Title: Replisome composition during unscheduled G1 replication versus normal S phase in budding yeast

Replisomes were pulled down through GFP-tagged Psf2, a GINS subunit of the CMG helicase, either from cells in a normal S phase or from G1-arrested cells in which an engineered CDK/DDK bypass forced origins to fire. Because origin firing normally needs both kinases, the bypass allows replication to start at a time when several firing factors and histone supply are usually low. The comparison shows which replisome parts are recovered differently when replication is forced outside S phase.

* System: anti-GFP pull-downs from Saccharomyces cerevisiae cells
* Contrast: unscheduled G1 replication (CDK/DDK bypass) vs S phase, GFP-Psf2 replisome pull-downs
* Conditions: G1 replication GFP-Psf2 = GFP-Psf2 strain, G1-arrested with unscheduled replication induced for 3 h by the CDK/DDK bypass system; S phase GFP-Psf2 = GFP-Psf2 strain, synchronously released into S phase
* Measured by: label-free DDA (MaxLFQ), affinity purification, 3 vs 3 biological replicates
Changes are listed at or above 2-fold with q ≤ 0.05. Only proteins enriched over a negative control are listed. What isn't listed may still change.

Of 1273 proteins compared, 6 were higher and 50 lower in “G1 replication GFP-Psf2” than in “S phase GFP-Psf2”.

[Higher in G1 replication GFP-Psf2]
DNA replication regulator DPB11 (DPB11): 130-fold, 3/3 agree, q=3e-06; Tyrosine-protein phosphatase CDC14 (CDC14): 10-fold, 3/3 agree, q=4e-06; Nucleolar protein NET1 (NET1): 9.3-fold, 3/3 agree, q=4e-06; Protein AFR1 (AFR1): 5.9-fold, 3/3 agree, q=0.0002.

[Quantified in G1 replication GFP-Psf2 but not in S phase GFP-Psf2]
RNA exonuclease NGL1 (NGL1): 3/3 replicates; NAD-dependent histone deacetylase SIR2 (SIR2): 3/3 replicates.

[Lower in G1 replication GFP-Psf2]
DNA polymerase alpha catalytic subunit A (POL1): 46-fold, 3/3 agree, q=9e-06; DNA polymerase alpha subunit B (POL12): 30-fold, 3/3 agree, q=7e-06; Minichromosome maintenance protein 10 (MCM10): 16-fold, 3/3 agree, q=0.0003; Replication factor A protein 1 (RFA1): 13-fold, 3/3 agree, q=3e-05; DNA primase small subunit (PRI1): 12-fold, 3/3 agree, q=3e-06; DNA topoisomerase 1 (TOP1): 11-fold, 3/3 agree, q=8e-06; ATP-dependent DNA helicase RRM3 (RRM3): 9.8-fold, 3/3 agree, q=4e-05; Protein DIA2 (DIA2): 8.1-fold, 3/3 agree, q=4e-06; Cell division control protein 45 (CDC45): 7.5-fold, 3/3 agree, q=3e-05; DNA replication licensing factor MCM7 (MCM7): 6.9-fold, 3/3 agree, q=1e-05; Chromosome segregation in meiosis protein 3 (CSM3): 6.7-fold, 3/3 agree, q=1e-05; Topoisomerase 1-associated factor 1 (TOF1): 6.7-fold, 3/3 agree, q=0.0002; Minichromosome maintenance protein 5 (MCM5): 6.5-fold, 3/3 agree, q=7e-06; DNA replication licensing factor MCM2 (MCM2): 6.4-fold, 3/3 agree, q=8e-06; Cell division control protein 53 (CDC53): 6-fold, 3/3 agree, q=3e-05; DNA polymerase epsilon subunit B (DPB2): 5.8-fold, 3/3 agree, q=0.0001; FACT complex subunit POB3 (POB3): 5.6-fold, 3/3 agree, q=1e-05; Mediator of replication checkpoint protein 1 (MRC1): 5.5-fold, 3/3 agree, q=3e-06; DNA replication licensing factor MCM3 (MCM3): 5.5-fold, 3/3 agree, q=2e-05; DNA-directed RNA polymerase II subunit RPB4 (RPB4): 5.4-fold, 2/2 agree, q=8e-05; FACT complex subunit SPT16 (SPT16): 5.1-fold, 3/3 agree, q=4e-06; DNA replication licensing factor MCM6 (MCM6): 5.1-fold, 3/3 agree, q=6e-06; RING-box protein HRT1 (HRT1): 4.8-fold, 3/3 agree, q=3e-05; Chromosome transmission fidelity protein 18 (CTF18): 4.8-fold, 3/3 agree, q=0.0002; DNA-directed RNA polymerase II subunit RPB7 (RPB7): 4.5-fold, 2/2 agree, q=0.0001; DNA replication licensing factor MCM4 (MCM4): 4.5-fold, 3/3 agree, q=2e-05; DNA polymerase epsilon subunit D (DPB4): 4.3-fold, 3/3 agree, q=9e-05; Helicase SEN1 (SEN1): 3.6-fold, 3/3 agree, q=8e-05; Histone H4 (HHF1): 3.6-fold, 3/3 agree, q=3e-05; DNA polymerase epsilon catalytic subunit A (POL2): 3.5-fold, 3/3 agree, q=8e-05.
DNA-directed RNA polymerase II subunit RPB1 (RPO21): 3.3-fold, 3/3 agree, q=4e-05; ATP-dependent 6-phosphofructokinase subunit alpha (PFK1): 3.1-fold, 3/3 agree, q=3e-05; Large ribosomal subunit protein P1A (RPP1A): 2.8-fold, 3/3 agree, q=0.01; Casein kinase II subunit alpha (CKA1): 2.7-fold, 3/3 agree, q=0.0002; DNA-directed RNA polymerase II subunit RPB2 (RPB2): 2.7-fold, 3/3 agree, q=0.0001; Suppressor of kinetochore protein 1 (SKP1): 2.7-fold, 3/3 agree, q=0.0002; Histone H2A.2 (HTA2/HTA1): 2.6-fold, 3/3 agree, q=0.0006; Replication factor C subunit 4 (RFC4): 2.6-fold, 2/2 agree, q=0.0008; DNA polymerase epsilon subunit C (DPB3): 2.5-fold, 3/3 agree, q=0.001; Casein kinase II subunit beta' (CKB2): 2.5-fold, 3/3 agree, q=0.002; Serine hydroxymethyltransferase, cytosolic (SHM2): 2.4-fold, 3/3 agree, q=0.0002; Casein kinase II subunit alpha' (CKA2): 2.4-fold, 3/3 agree, q=0.0004; Casein kinase II subunit beta (CKB1): 2.4-fold, 3/3 agree, q=0.0002; Replication factor C subunit 1 (RFC1): 2.4-fold, 3/3 agree, q=0.0005; Histone H2B.2 (HTB2/HTB1): 2.2-fold, 3/3 agree, q=0.002; Replication factor C subunit 5 (RFC5): 2.1-fold, 3/3 agree, q=0.0007.

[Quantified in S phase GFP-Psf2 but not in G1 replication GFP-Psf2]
NEDD8-like protein RUB1 (RUB1): 3/3 replicates; Replication factor A protein 2 (RFA2): 3/3 replicates; Replication factor A protein 3 (RFA3): 3/3 replicates; DNA mismatch repair protein MSH6 (MSH6): 3/3 replicates.

The polymerase α–primase subunits (Pol1, Pol12, Pri1) are among the most reduced, well beyond the roughly 4.5- to 7.5-fold drop of MCM subunits and Cdc45. RPA is also strongly reduced: Rfa1 is about 13-fold lower, and Rfa2 and Rfa3 are detected only in S phase. Dpb11 shows a large gain, but the bypass strain relies on engineered firing-factor constructs, so this may reflect the construct rather than native recruitment. The two conditions also differ in strain background, arrest and induction medium, which may explain some non-replication proteins that change.